**yrzL, UPF0297 protein YrzL in Bacillus subtilis**

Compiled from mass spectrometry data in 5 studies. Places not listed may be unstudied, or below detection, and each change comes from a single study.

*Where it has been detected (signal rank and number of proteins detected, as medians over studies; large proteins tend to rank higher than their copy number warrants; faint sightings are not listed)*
- cultured cells  rank 470 of 1600 (3 studies, 240 to 1100)
- spores  rank 880 of 1300 (1 study)
- spores and germinating cells  rank 940 of 1500 (1 study)

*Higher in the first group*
- Bacillus subtilis PY79 wild-type cells | 3% ethanol (60 min) vs untreated | 5.5-fold (n=3)
- Bacillus subtilis PY79 cells with clean deletion of rsbRA-rsbS and all other stressosome components | 3% ethanol (60 min) vs untreated, in stressosome deletion strain | 7.9-fold (n=3)
- Bacillus subtilis PY79 cells with stop codons in rsbRA and rsbS and deletion of other stressosome components | 3% ethanol (60 min) vs untreated, in rsbRA/rsbS stop-codon strain | 7.2-fold (n=3)